**ENO2 – phosphopyruvate hydratase in Macaca mulatta**

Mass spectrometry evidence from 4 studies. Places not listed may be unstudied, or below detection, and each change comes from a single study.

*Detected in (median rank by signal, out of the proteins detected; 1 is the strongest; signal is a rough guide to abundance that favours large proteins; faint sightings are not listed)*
supramarginal gyrus: rank 31 of 6200 (1 study)
superior temporal gyrus: rank 40 of 6000 (1 study)
hippocampus: rank 47 of 5800 (1 study)
frontal pole: rank 52 of 6000 (1 study)
hypothalamus: rank 64 of 6100 (1 study)
primary visual cortex: rank 33 of 1200 (1 study)
dorsolateral prefrontal cortex: rank 36 of 1100 (1 study)
entorhinal cortex: rank 46 of 1300 (1 study)
skeletal muscle: rank 77 of 2000 (1 study)
ovary: rank 150 of 4400 (1 study)
pituitary gland: rank 220 of 7200 (1 study)
facial skin: rank 150 of 3400 (1 study)
heart: rank 310 of 3300 (1 study)
thymus: rank 1200 of 6800 (1 study)
cerebrospinal fluid: rank 490 of 750 (1 study)
carotid artery: rank 1200 of 4500 (1 study)
cecum: rank 1800 of 6500 (1 study)
adrenal gland: rank 1900 of 7100 (1 study)
duodenum: rank 1700 of 5900 (1 study)
thyroid gland: rank 1800 of 5000 (1 study)
femoral artery: rank 1700 of 3500 (1 study)
aortic arch: rank 2100 of 4800 (1 study)
pancreas: rank 2200 of 5300 (1 study)
ileocecum: rank 2200 of 5300 (1 study)
spleen: rank 2400 of 6400 (1 study)
femoral vein: rank 1800 of 3300 (1 study)
uterus: rank 2200 of 4800 (1 study)
fallopian tube: rank 3000 of 6400 (1 study)
stomach: rank 3100 of 6600 (1 study)
skin of back: rank 2900 of 5300 (1 study)
lung: rank 3300 of 6200 (1 study)

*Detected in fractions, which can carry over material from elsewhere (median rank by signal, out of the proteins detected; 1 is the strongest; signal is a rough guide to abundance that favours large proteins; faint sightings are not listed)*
prefrontal cortex, heat-stable fraction: rank 200 of 1200 (1 study)